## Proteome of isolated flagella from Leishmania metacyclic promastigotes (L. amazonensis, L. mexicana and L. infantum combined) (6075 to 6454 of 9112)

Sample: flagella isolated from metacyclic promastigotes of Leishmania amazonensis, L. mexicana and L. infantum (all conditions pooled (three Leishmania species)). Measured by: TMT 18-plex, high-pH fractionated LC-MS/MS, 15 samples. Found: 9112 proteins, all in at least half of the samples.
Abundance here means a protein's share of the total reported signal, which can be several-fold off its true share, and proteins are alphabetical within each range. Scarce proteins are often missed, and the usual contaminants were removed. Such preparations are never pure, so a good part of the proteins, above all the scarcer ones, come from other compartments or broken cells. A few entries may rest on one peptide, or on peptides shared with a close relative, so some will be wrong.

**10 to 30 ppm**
CGC20_10055 DNA replication licensing factor MCM3 [A0A504YCL8]
CGC20_10580 Thiamine biosynthesis protein (ThiI) family protein [A0A3S7X6Q8]
CGC20_1355 Guanine nucleotide-binding protein subunit beta-like protein [A0A504XDP4]
CGC20_21185 Uncharacterized protein [A0A504XP54]
CGC20_25490 Putative integral membrane protein [A0A504XSM5]
CGC20_29310 Memo-like family protein [A0A504X886]
CGC20_29680 Hypothetical_protein_conserved [A0A504X2Q2]
CGC20_35695 Protein kinase domain family protein [A0A504XVB8]
CGC20_6990 RNA pseudouridylate synthase family protein [A0A504X5D0]
CGC21_18295 IQ calmodulin-binding motif family protein [A0A504WZ18]
CGC21_22820 Histidine phosphatase (Branch 2) family protein [A0A3S7X1W4]
CGC21_25975 Enriched in surface-labeled proteome protein 11, putative [A0A3S7X7R5]
CGC21_34125 Plectin [A0A504XVW8]
CUR178_06910 EF-hand domain-containing protein [A0A836HWN3]
CUR178_07846 Transmembrane 9 superfamily member [A0A836HG49]
JIQ42_01690 Transmembrane protein [A0A836KZN4]
LBRM_34_3580 Iron-sulfur cluster assembly protein [A4HN32]
LDBPK_150690 Uncharacterized protein [E9BCB0]
LDBPK_351980 U3 small nucleolar RNA-associated protein 6, putative [E9BS71]
LDBPK_366570 Homocysteine S-methyltransferase, putative [E9BV13]
LdCL_170008000 Peptidase T, putative, metallo-peptidase, ClanMH, family M20B [A0A3Q8IAN8]
LDHU3_22.0840 Hypothetical_protein_conserved [A0A6J8FEP1]
LDHU3_33.4710 Flagellar_Member_8/GeneDB:LmjF.33.3070 [A0A6J8FND8]
LDHU3_36.2040 non-specific serine/threonine protein kinase [A0A6J8FR00]
LINF_160005300 Arginine_N-methyltransferase_-_type_I [A0A6L0WVV9]
LINF_160016400 Hypothetical_protein [A0A6L0X727]
LINF_210027300 SET_domain_containing_protein_-_putative [A0A6L0XER5]
LINF_330033200 Putative_diphthamide_synthesis_protein_-_putative [A0A6L0XN17]
LINJ_19_0760 Putative transporter [A4HY96]
LINJ_30_3280 Uncharacterized protein [A4I607]
LINJ_34_3330 Programmed cell death protein 2 C-terminal domain-containing protein [A4IAC1]
LMJF_13_0430 Putative flagellar radial spoke protein [Q4QGB1]
LMJF_21_0750 Uncharacterized protein [Q4QCD8]
LMJF_24_0110 Cap-specific mRNA (nucleoside-2'-O-)-methyltransferase [Q4QAW9]
LMJF_25_0540 Scd6-like Sm domain containing protein [Q4QA41]
LMJF_27_0720 UBA domain-containing protein [E9AD49]
LMJF_28_1190 Copine i-like protein [Q4Q8E7]
LMJF_28_1320 4-hydroxybenzoate polyprenyltransferase, mitochondrial [Q4Q8D4]
LMJF_36_6480 Putative histidine secretory acid phosphatase [Q4Q0A9]
LMXM_02_0580 Abnormal spindle-like microcephaly-associated protein ASH domain-containing protein [E9AJM0]
LMXM_03_0070 Uncharacterized protein [E9AJP2]
LMXM_05_0580 Uncharacterized protein [E9AKG4]
LMXM_06_0490 FAD-binding domain-containing protein [E9AKS8]
LMXM_08_29_1270 Putative ATP-dependent Clp protease subunit, heat shock protein 100 (HSP100) [E9ALU6]
LMXM_09_1280 Uncharacterized protein [E9AMX9]
LMXM_10_0810 Uncharacterized protein [E9AN91]
LMXM_10_1210 Uncharacterized protein [E9AND2]
LMXM_13_0410 Mon2 C-terminal domain-containing protein [E9AP65]
LMXM_14_0530 Potassium channel domain-containing protein [E9APP7]
LMXM_14_0540 Ion transport protein-like protein [E9APP8]
LMXM_14_1230 Uncharacterized protein [E9APX0]
LMXM_16_0510 Uncharacterized protein [E9AQK9]
LMXM_18_1360 NUP-1 protein [E9ARS0]
LMXM_21_1420 DUF393 domain-containing protein [E9AVC6]
LMXM_23_1040 Hydrophilic acylated surface protein a [E9AWB5]
LMXM_26_1300 Guanine nucleotide-binding protein subunit beta-like protein [E9AYA9]
LMXM_26_2130 RRM domain-containing protein [E9AYJ3]
LMXM_29_0405 Putative PAP2 family protein [E9B0G5]
LMXM_30_1970 Tryparedoxin-like protein [E9B1Z6]
LMXM_32_0550 Uncharacterized protein [E9B3N4]
LMXM_33_0040 J domain-containing protein [E9B4H0]
LMXM_33_1250 Putative NLI-interacting factor [E9B4U9]
LMXM_33_4090 GRIP domain-containing protein [E9B5K4]
LMXM_34_2330 Importin N-terminal domain-containing protein [E9B6B3]
LMXM_36_0310 Dolicholphosphate-mannose synthase [E9ASE8]
LMXM_36_2510 Nuclear pore protein [E9AT28]
LMXM_36_4710 Uncharacterized protein [E9ATQ5]
LPMP_343890 Bem46-like serine peptidase [A0A088S1B3]
LSCM1_01241 AMP deaminase [A0A836KDQ6]
LSCM1_03131 Cilia- and flagella-associated protein 52 [A0A836KHH4]
LSCM1_03278 Translation initiation factor eIF2B subunit gamma [A0A836G3M7]
LSCM1_03431 EF-hand domain-containing family member C2 [A0A836HEK1]
LSCM1_05806 Nop domain-containing protein [A0A836H9K5]
LSCM1_06764 NADH dehydrogenase [ubiquinone] 1 beta subcomplex subunit 7 [A0A836KNP0]
LSCM1_08159 PPIase cyclophilin-type domain-containing protein [A0A836I485]
LSCM4_02527 Integral membrane protein [A0A836KFR6]
LtaPh_0913300 Uncharacterized protein [A0A640KAS2]
LtaPh_1708700 Kinesin-like protein [A0A640KIQ0]
LtaPh_2628100 HECT domain-containing protein [A0A640KKR7]
mspC Leishmanolysin [Q70W26]

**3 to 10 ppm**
169
6pgd phosphogluconate dehydrogenase (NADP(+)-dependent, decarboxylating) [A0A5A4RG40]
CGC20_0040 NADH dehydrogenase [ubiquinone] 1 alpha subcomplex subunit 9, mitochondrial [A0A504X682]
CGC20_10820 ATPase associated with various cellular activities (AAA) family protein [A0A504YBW2]
CGC20_11060 Ergosterol biosynthesis ERG4/ERG24 family protein [A0A3Q8IM20]
CGC20_12810 Tetratricopeptide repeat family protein [A0A504X5P0]
CGC20_15155 Hypothetical_protein_conserved [A0A504XSC5]
CGC20_15800 RNA pseudouridylate synthase family protein [A0A504XV45]
CGC20_16200 Flagellar attachment zone protein 1 conserved domain-containing protein [A0A504Y4G7]
CGC20_19835 200 kDa antigen p200 [A0A504XPM7]
CGC20_20995 NAD dependent epimerase/dehydratase family protein [A0A3S7X885]
CGC20_23915 Glyoxalase II, putative [A0A3S7WRZ1]
CGC20_25215 Thioredoxin family protein [A0A504XXI4]
CGC20_25755 RNA recognition motif family protein [A0A504XU64]
CGC20_28950 Uncharacterized protein [A0A504X2V7]
CGC20_31090 Palmitoyltransferase [A0A504WYV2]
CGC20_31115 WD domain, G-beta repeat family protein [A0A504WVM9]
CGC20_35350 Glycosyl transferase 2 family protein [A0A504XI63]
CGC20_35430 Fatty acid desaturase family protein [A0A504Y2N3]
CGC20_36015 Amastin surface glycofamily protein [A0A504XSY4]
CGC20_37190 Protein kinase domain family protein [A0A504X4N4]
CGC20_37760 Calcineurin-like phosphoesterase family protein [A0A504XRT0]
CGC20_38315 Bifunctional NAD(P)H-hydrate repair enzyme [A0A504XXT4]
CGC20_5440 Hypothetical_protein_conserved [A0A504XTN4]
CGC20_6040 Zinc finger C-x8-C-x5-C-x3-H type (And similar) family protein [A0A504X4W4]
CGC21_0555 Uncharacterized protein [A0A504XP58]
CGC21_12310 RING-variant domain family protein [E9BMC6]
CGC21_1290 Putative snoRNA binding domain family protein [A0A504XFE0]
CGC21_1385 DnaJ domain family protein [A0A504XIV3]
CGC21_14505 WD domain, G-beta repeat family protein [E9BUF3]
CGC21_14820 Hypothetical_protein_conserved [A0A504XJT6]
CGC21_16500 Protein kinase domain family protein [A0A504XWT7]
CGC21_1845 Protein kinase domain family protein [E9BC59]
CGC21_1890 Flavin-binding monooxygenase-like family protein [A0A3S7WTA1]
CGC21_20980 Sec7 domain family protein [E9BP40]
CGC21_26005 NLI interacting factor-like phosphatase family protein [A0A504X4I9]
CGC21_26530 WD domain, G-beta repeat family protein [A0A504WTV7]
CGC21_27890 Uncharacterized protein [A0A3Q8IF96]
CGC21_28500 Pre-RNA processing PIH1/Nop17 family protein [A0A504XY67]
CGC21_30325 Early transcription elongation factor of RNA pol II, NGN section family protein [A0A504XFY1]
CGC21_32705 TsaA-like domain-containing protein [E9BFR5]
CGC21_33705 T-complex protein 1 subunit zeta [E9BBL4]
CGC21_36825 Lecithin:cholesterol acyltransferase family protein [A0A504X6D9]
CGC21_37510 Kinesin-like protein [A0A3S7X6Y8]
CGC21_38315 Uncharacterized protein [A0A3S7X6D3]
CGC21_4600 Choline transporter-like protein [A0A3Q8I9V7]
CGC21_6140 Degradation arginine-rich protein for mis-folding family protein [A0A504X9W9]
CGC21_8425 Alpha-kinase family protein [A0A504X6L0]
CGC21_9750 N terminus of Rad21 / Rec8 like family protein [A0A504X715]
CUR178_01932 phosphatidylinositol N-acetylglucosaminyltransferase [A0A836KL71]
CUR178_02220 T-complex protein 1 subunit epsilon [A0A836KC39]
CUR178_02587 Calpain catalytic domain-containing protein [A0A836KGI7]
CUR178_03452 40S ribosomal protein L14 [A0A836KL74]
CUR178_05463 Trypanosoma Tc-38 (p38) protein domain-containing protein [A0A836KMU1]
CUR178_06615 J domain-containing protein [A0A836KWB8]
CUR178_08364 FYVE-type domain-containing protein [A0A836KV73]
CUR178_08444 Band 7 domain-containing protein [A0A836L3J0]
GH5_02231 3'-phosphate/5'-hydroxy nucleic acid ligase [A0A836I639]
GH5_06306 Uncharacterized protein [A0A836LEM8]
GH5_07098 TOG domain-containing protein [A0A836LIM5]
GH5_07720 Adenylate kinase [A0A836YHW3]
JIQ42_01426 CCAAT-binding factor domain-containing protein [A0A836I1A3]
JIQ42_05012 Non-specific serine/threonine protein kinase [A0A836HXZ2]
LbrM.13.1400 Phospholipid-transporting ATPase [A0A482EYM0]
LBRM2904_07.0140 Sec7_domain_containing_protein [A0A3P3YYD4]
LBRM2904_16.1500 Kinesin [A0A3P3Z2I5]
LBRM2904_20.1530 Myosin_IB_heavy_chain [A0A3P3Z4P6]
LBRM2904_22.1310 I/6_autoantigen-like_protein [A0A3P3Z6X1]
LBRM2904_30.0690 Phosphoinositide-specific_phospholipase_C [A0A3P3ZCE3]
LBRM2904_31.1150 ubiquitinyl hydrolase 1 [A0A3P3ZDJ0]
LBRM_17_1280 Uncharacterized protein [A4H972]
LBRM_28_3020 Uncharacterized protein [A4HGY4]
LDBPK_070440 HECT-type E3 ubiquitin transferase [E9B939]
LDBPK_101160 MIF4G domain-containing protein [E9BAG0]
LDBPK_171380 Hypothetical_protein_conserved [A0A3Q8IAT0]
LDBPK_230630 Oxidoreductase-like protein [E9BG83]
LDBPK_242140 60S ribosomal protein L26, putative [E9BH76]
LDBPK_340030 non-specific serine/threonine protein kinase [E9BQF7]
LdCL_260008700 Mitotic cyclin, putative [A0A3Q8ICR6]
LdCL_300021400 Transmembrane protein [A0A3S7X3C2]
LdCL_330020600 QA-SNARE protein putative [A0A3Q8IK46]
LdCL_330038500 Uncharacterized protein [A0A3Q8II25]
LdCL_350013400 Nuclear transmembrane protein, putative [A0A3Q8IP51]
LDHU3_04.0080 Hypothetical_protein_conserved [A0A6J8F5B6]
LDHU3_06.1000 Lipin_putative/GeneDB:LmjF.06.0830 [A0A6J8F6F9]
LDHU3_17.1620 Hydrolase-like_protein/GeneDB:LmjF.17.1050 [A0A6J8FCJ1]
LDHU3_23.0630 ATP-binding_cassette_protein_subfamily_G_member_5 /GeneDB:LmjF.23.0380 [A0A6J8FEK0]
LDHU3_26.1700 DnaJ_domain_containing_protein_putative/Pfam:PF00 226 [A0A6J8FDH6]
LDHU3_26.1710 MORN_repeat/FYVE_zinc_finger_containing_protein_p utative/Pfam:PF02493/Pfam:PF01363 [A0A6J8FHB3]
LDHU3_28.1800 Hypothetical_protein_conserved [A0A6J8FIP0]
LDHU3_31.4730 TerD_domain_containing_protein_putative/Pfam:PF02 342 [A0A6J8FHV1]
LDHU3_33.3190 Copper-transporting_ATPase-like_protein_putative/ GeneDB:LmjF.33.2090 [A0A6J8FK13]
LDHU3_34.1950 Hypothetical_protein_conserved [A0A6J8FN13]
LgM4147LRVhigh.20.00911.00770 Cytochrome c oxidase assembly protein [A0A1E1IUZ0]
LgM4147LRVhigh.25.01240.00350 3-oxo-5-alpha-steroid=4-dehydrogenase, putative [A0A1E1J0J7]
LgM4147LRVhigh.30.01670.00480 Autophagy-related protein 13 N-terminal domain-containing protein [A0A1E1J1Z1]
LgM4147LRVhigh.30.01691.00260 RNA-binding protein, putative [A0A1E1J274]
LgM4147LRVhigh.34.02170.00070 ATP-grasp domain-containing protein [A0A1E1J643]
LINF_010006800 Hypothetical_protein_-_conserved [A0A6L0WR79]
LINF_020005600 Hypothetical_protein_-_conserved [A0A6L0WHP1]
LINF_100005500 Thymidylate_kinase-like_protein [A0A6L0WJM4]
LINF_170017900 Hypothetical_protein_-_conserved [A0A6L0XA13]
LINF_180009500 Carboxypeptidase [A0A6L0X5M3]
LINF_200007500 Deoxyhypusine_synthase_-_putative [A0A6L0XB29]
LINF_210023200 Hypothetical_protein_-_conserved [A0A6L0XDM8]
LINF_230020800 Membrane-bound_acid_phosphatase_2 [A0A6L0XE10]
LINF_240014300 DNA replication licensing factor MCM5 [A0A6L0XFC2]
LINF_240027900 Protein_of_uncharacterized_function_N-terminal_domain_(DUF2450 )/Protein_of_uncharacterized_function_C-terminus_(DUF2451)_-_putative [A0A6L0XHI2]
LINF_280025200 Palmitoyltransferase [A0A6L0XTU6]
LINF_280028400 Mitochondrial_import_receptor_subunit_ATOM69_-_putative [A0A6L0XT16]
LINF_340007000 Domain_of_uncharacterized_function_(DUF1935)_-_pu tative [A0A6L0XPV7]
LINF_350056200 Hypothetical_protein_-_conserved [A4IC60]
LINF_360018000 Hypothetical_protein_-_conserved [A0A6L0XT88]
LINF_360021300 Hypothetical_protein_-_conserved [A0A6L0XRS6]
LINF_360052600 Predicted_C2_domain_protein [A0A6L0XSD3]
LINF_360070900 CCR4-NOT_transcription_complex_subunit_10_-_putative [A0A6L0XVC5]
LINJ_03_0030 D-3-phosphoglycerate dehydrogenase-like protein [E9AG23]
LINJ_05_0060 Major vault protein [A4HSC9]
LINJ_09_0650 Putative cyclin 1 [A4HTY1]
LINJ_10_0220 Uncharacterized protein [A4HUD0]
LINJ_11_0830 Uncharacterized protein [A4HUZ2]
LINJ_13_1570 Putative phosphoprotein phosphatase [A4HVT0]
LINJ_15_0740 Uncharacterized protein [A4HWG7]
LINJ_17_0320 Putative NADH-ubiquinone oxidoreductase, mitochondrial [A4HX94]
LINJ_17_0610 Putative RNA-binding protein [A4HXC9]
LINJ_19_0790 Signal recognition particle subunit SRP72 [A4HY99]
LINJ_24_0310 fumarate hydratase [E9AH43]
LINJ_27_2270 Uncharacterized protein [A4I331]
LINJ_30_1150 Uncharacterized protein [A4I5E0]
LINJ_33_1020 WW domain-containing protein [A4I8W1]
LINJ_34_1660 Putative ubiquitin-conjugating enzyme [A4I9W7]
LINJ_36_1940 Uncharacterized protein [A4IDF7]
LINJ_36_3300 Putative ADP-ribosylation factor GTPase activating protein [A4IDA3]
LINJ_36_4310 Uncharacterized protein [A4IE63]
LINJ_36_5410 Aldehyde dehydrogenase [A4IDU0]
LMJF_05_0030 Putative ras-like small GTPases [Q4QJK0]
LMJF_06_0350 NAD(P)-dependent steroid dehydrogenase-like protein [Q4QJ44]
LMJF_11_1110 Large ribosomal subunit protein eL28 [Q4QGW7]
LMJF_12_0700 Leucine-rich repeat protein [Q4QGM3]
LMJF_16_0310 tRNA (guanine(37)-N(1))-methyltransferase [Q4QEY9]
LMJF_16_1570 SMP-LTD domain-containing protein [Q4QEK8]
LMJF_20_0860 Uncharacterized protein [Q4QCW0]
LMJF_21_0190 Globin family profile domain-containing protein [Q4QCJ6]
LMJF_21_0690 NTF2-like domain-containing protein [Q4QCE6]
LMJF_23_1480 Pyridoxal phosphate homeostasis protein [Q4QAZ0]
LMJF_24_2280 General transcription and DNA repair factor IIH helicase subunit XPD [Q4QAA2]
LMJF_28_1790 ATPase-like protein [Q4Q887]
LMJF_28_2610 Uncharacterized protein [Q4Q801]
LMJF_29_2020 Putative serine/threonine protein kinase [E9AE64]
LMJF_31_1210 ubiquitinyl hydrolase 1 [Q4Q6E2]
LMJF_31_2550 Ig-like domain-containing protein [Q4Q606]
LMJF_33_0610 Paraflagellar rod component [Q4Q4E4]
LMJF_35_0900 Uncharacterized protein [E9AER5]
LMJF_35_0970 Putative aldose 1-epimerase [E9AES2]
LMJF_35_4125 Proteophosphoglycan ppg4 [E9AFN9]
LMJF_35_5120 Uncharacterized protein [E9AFY5]
LMXM_01_0170 Uncharacterized protein [E9AJA3]
LMXM_02_0090 Uncharacterized protein [E9AJH6]
LMXM_04_0190 Surface antigen-like protein [E9AK01]
LMXM_04_0830 Uncharacterized protein [E9AK66]
LMXM_05_0950 Putative glutaminyl cyclase [E9AKK1]
LMXM_06_0060 Uncharacterized protein [E9AKN4]
LMXM_06_0550 Uncharacterized protein [E9AKT4]
LMXM_06_0670 Proteophosphoglycan ppg4 [E9AKU6]
LMXM_06_0860 Bifunctional dihydrofolate reductase-thymidylate synthase [E9AKW4]
LMXM_07_0600 Electron transfer flavoprotein-ubiquinone oxidoreductase [E9AL72]
LMXM_07_1010 MIP18 family-like domain-containing protein [E9ALB8]
LMXM_08_0320 Putative mitochondrial associated ribonuclease [E9AMB1]
LMXM_08_0640 Amastin-like surface protein-like protein [E9AME3]
LMXM_08_29_0400 RNA polymerase Rpb4/RPC9 core domain-containing protein [E9AM39]
LMXM_08_29_2170 tRNA-uridine aminocarboxypropyltransferase [E9ALK6]
LMXM_10_0570 Zinc-binding dehydrogenase-like protein [E9AN67]
LMXM_10_0840 Uncharacterized protein [E9AN94]
LMXM_10_1080 MIF4G domain-containing protein [E9ANB8]
LMXM_11_0860 Sister chromatid cohesion protein [E9ANN0]
LMXM_12_0450 Uncharacterized protein [E9ANX3]
LMXM_13_0250 Uncharacterized protein [E9AP59]
LMXM_13_0690 PSP1 C-terminal domain-containing protein [E9AP93]
LMXM_13_1020 Cryptococcal mannosyltransferase 1-domain-containing protein [E9APC6]
LMXM_13_1450 EF hand-like protein [E9APG9]
LMXM_13_1590 Centromere protein J C-terminal domain-containing protein [E9API3]
LMXM_14_1070 Protein kinase domain-containing protein [E9APV3]
LMXM_15_0390 asparaginase [E9AQ41]
LMXM_15_1550 Protein kinase [E9AQF3]
LMXM_16_0390 Xrn1 N-terminal domain-containing protein [E9AQJ6]
LMXM_16_1310 Putative cytochrome c [E9AQU2]
LMXM_17_0360 Cytidine deaminase-like protein [E9AR05]
LMXM_17_0910 Phospholipid/glycerol acyltransferase domain-containing protein [E9AR64]
LMXM_18_0690 Uncharacterized protein [E9ARK5]
LMXM_18_1070 Vacuolar protein sorting complex subunit,putative [E9ARP4]
LMXM_18_1110 Putative methyltransferase [E9ARP8]
LMXM_20_0500 Uncharacterized protein [E9AUJ4]
LMXM_21_0420 Ferredoxin NADP+ reductase-like protein [E9AV09]
LMXM_21_0520 Guanine nucleotide-binding protein subunit beta-like protein [E9AV19]
LMXM_21_0640 phosphoglucomutase (alpha-D-glucose-1,6-bisphosphate-dependent) [E9AV30]
LMXM_21_1470 Tetratricopeptide SHNi-TPR domain-containing protein [E9AVD1]
LMXM_22_0020 Uncharacterized protein [E9AVI7]
LMXM_22_1630 poly(A)-specific ribonuclease [E9AVZ5]
LMXM_23_0450 Permease-like protein [E9AW48]
LMXM_23_0720 RRM domain-containing protein [E9AW87]
LMXM_23_0790 SET domain-containing protein [E9AW94]
LMXM_23_1130 Calponin-homology (CH) domain-containing protein [E9AWC9]
LMXM_23_1290 Transmembrane protein [E9AWE9]
LMXM_24_0600 Nucleolar pre-ribosomal-associated protein 1 N-terminal domain-containing protein [E9AWQ0]
LMXM_24_0830 Uncharacterized protein [E9AWS4]
LMXM_25_1830 Histone RNA hairpin-binding protein RNA-binding domain-containing protein [E9AXR5]
LMXM_25_1970 Putative kinesin [E9AXS9]
LMXM_25_2180 Vacuolar protein sorting-like protein [E9AXV2]
LMXM_25_2230 RING-type E3 ubiquitin transferase (cysteine targeting) [E9AXV7]
LMXM_25_2300 EF-hand domain-containing protein [E9AXW4]
LMXM_26_0400 Fe2OG dioxygenase domain-containing protein [E9AY22]
LMXM_26_0870 Uncharacterized protein [E9AY65]
LMXM_26_1470 Farnesyltransferase beta subunit [E9AYC6]
LMXM_26_1540 GST N-terminal domain-containing protein [E9AYD3]
LMXM_26_1910 Deoxyhypusine hydroxylase [E9AYH1]
LMXM_27_0640 Uncharacterized protein [E9AYW5]
LMXM_27_1270 Ubiquitin carboxyl-terminal hydrolase [E9AZ31]
LMXM_27_1690 C3H1-type domain-containing protein [E9AZ72]
LMXM_27_1990 Rab-GAP TBC domain-containing protein [E9AZA3]
LMXM_28_0020 Uncharacterized protein [E9AZG3]
LMXM_28_1150 Putative long-chain-fatty-acid-CoA ligase [E9AZT3]
LMXM_28_1230 SMP-30/Gluconolactonase/LRE-like region domain-containing protein [E9AZU2]
LMXM_28_2510 Putative acyl-CoA dehydrogenase [E9B073]
LMXM_28_2650 Putative membrane-bound acid phosphatase [E9B088]
LMXM_29_0450 Eukaryotic translation initiation factor 4e,putative [E9B0H0]
LMXM_29_1205 Small nuclear ribonucleoprotein E [E9B0Q0]
LMXM_29_2000 Putative intraflagellar transport (IFT) protein [E9B0X2]
LMXM_30_1310 Uncharacterized protein [E9B1S9]
LMXM_30_2410 Uncharacterized protein [E9B241]
LMXM_30_2710 Phosphatidylinositol-4-phosphate 5-kinase-like protein [E9B269]
LMXM_31_0150 U3 small nucleolar RNA-associated protein 14 [E9B2D5]
LMXM_31_0250 Protein kinase domain-containing protein [E9B2E6]
LMXM_31_0330 Transmembrane protein [E9B2F4]
LMXM_31_0580 Uncharacterized protein [E9B2I1]
LMXM_31_0620 Uncharacterized protein [E9B2I5]
LMXM_31_1560 Clu domain-containing protein [E9B2T2]
LMXM_31_1810 non-specific serine/threonine protein kinase [E9B2V8]
LMXM_31_2530 Cyclic nucleotide-binding domain-containing protein [E9B332]
LMXM_31_2670 Kinteoplast poly(A) polymerase complex 1 subunit [E9B346]
LMXM_31_2990 Uncharacterized protein [E9B381]
LMXM_31_3680 3-hydroxyisobutyryl-CoA hydrolase [E9B3E6]
LMXM_31_3990 Putative GIPL galf transferase [E9B3H7]
LMXM_32_0640 EF-hand domain-containing protein [E9B3P6]
LMXM_32_0700 Cns1/TTC4 wheel domain-containing protein [E9B3Q2]
LMXM_32_1940 Transmembrane protein [E9B431]
LMXM_32_2450 Uncharacterized protein [E9B484]
LMXM_32_2580 Uncharacterized protein [E9B497]
LMXM_33_0970 Amastin-like protein [E9B4R9]
LMXM_33_1070 Fungal lipase-like domain-containing protein [E9B4S9]
LMXM_33_1175 Enriched in surface-labeled proteome protein 11 [E9B4U0]
LMXM_33_2130 DoxX [E9B4Z9]
LMXM_33_2660 Vps52 coiled-coil domain-containing protein [E9B556]
LMXM_33_2770 Serine/threonine-protein phosphatase [E9B568]
LMXM_33_3590 Putative phosphatidylinositol 4-kinase [E9B5E8]
LMXM_34_0780 Uncharacterized protein [E9B5V8]
LMXM_34_2310 Transmembrane protein [E9B6B1]
LMXM_34_2670 Putative ankyrin repeat protein [E9B6E5]
LMXM_34_3460 Plant heme peroxidase family profile domain-containing protein [E9B6M5]
LMXM_34_3500 FYVE-type domain-containing protein [E9B6M9]
LMXM_34_3510 Structural maintenance of chromosomes protein [E9B6N0]
LMXM_34_3770 Membrane-associated protein [E9B6Q5]
LMXM_34_4580 60Kd inner membrane protein [E9B6Y7]
LMXM_34_5190 non-specific serine/threonine protein kinase [E9B745]
LMXM_36_0960 Uncharacterized protein [E9ASL6]
LMXM_36_1180 Uncharacterized protein [E9ASN8]
LMXM_36_1440 N-terminal region of Chorein, a TM vesicle-mediated sorter family protein [E9ASR4]
LMXM_36_2500 Chromatin assembly factor 1 subunit b-like protein [E9AT27]
LMXM_36_2680 Uncharacterized protein [E9AT45]
LMXM_36_3030 Clathrin coat assembly protein-like protein [E9AT81]
LMXM_36_3690 Nucleoporin [E9ATF1]
LMXM_36_4030 Putative zinc carboxypeptidase [E9ATI6]
LMXM_36_4340 Uncharacterized protein [E9ATL8]
LMXM_36_4470 Putative chaperone protein DNAj [E9ATN1]
LMXM_36_4490 Methyltransferase domain-containing protein [E9ATN3]
LMXM_36_4980 Uncharacterized protein [E9ATT2]
LMXM_36_5970 Transmembrane protein [E9AU32]
LPMP_281390 RING-type domain-containing protein [A0A088RUG1]
LPMP_340180 Uncharacterized protein [A0A088S0E7]
LSCM1_02937 Kinesin motor domain-containing protein [A0A836KKJ1]
LSCM1_06163 Paladin [A0A836KK74]
LSCM1_07971 Uncharacterized protein [A0A836GRC3]
LSCM4_03781 Ribonuclease II/R domain-containing protein [A0A836KQM3]
LSCM4_07581 Uncharacterized protein [A0A836I3V0]
LtaPh_0304300 Uncharacterized protein [A0A640K8T2]
LtaPh_1303000 Flagellar radial spoke protein, putative [A0A640KB39]
LtaPh_1810900 Uncharacterized protein [A0A640KEF3]
LtaPh_1902100 TOG domain-containing protein [A0A640KDZ2]
LtaPh_2120500 60S ribosomal protein L32 [A0A640KFG0]
LtaPh_2202700 Mitochondrial import inner membrane translocase subunit [A0A640KFK6]
LtaPh_2316000 Dynein heavy chain, putative [A0A640KGY0]
LtaPh_2500600 Vesicle transport protein [A0A640KJA1]
LtaPh_3025400 Translin-associated factor X-interacting protein 1 N-terminal domain-containing protein [A0A640KNN9]
LtaPh_3613500 Transitional endoplasmic reticulum ATPase, putative [A0A640KUJ1]
LtaPh_3636700 Non-canonical E2 ubiquitin-conjugating enzyme C-terminal domain-containing protein [A0A640KVP4]
LtaPh_3650600 Calponin-homology (CH) domain-containing protein [A0A640KVM5]
P84066 Putative D-tyrosyl-tRNA(Tyr) deacylase 2
PABP2 Polyadenylate-binding protein [E9AFP0]
Q6IWZ1 Kinesin-like protein
Q6R2L4 Chitinase
Q9NJU2 Putative cell division cycle protein